## Q28388 – Uterocalin in Equus caballus

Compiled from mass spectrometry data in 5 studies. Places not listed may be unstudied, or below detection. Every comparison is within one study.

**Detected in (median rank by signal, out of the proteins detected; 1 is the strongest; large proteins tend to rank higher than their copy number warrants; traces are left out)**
yolk sac fluid — rank 2 of 660 (1 study)
uterine fluid — rank 17 of 360 (1 study)
conceptus — rank 26 of 730 (1 study)
endometrium — rank 79 of 2000 (1 study)

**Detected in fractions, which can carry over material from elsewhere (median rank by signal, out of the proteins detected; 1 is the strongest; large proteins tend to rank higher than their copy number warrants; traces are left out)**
uterine fluid, extracellular vesicles — rank 8 of 520 (2 studies, 6 to 9)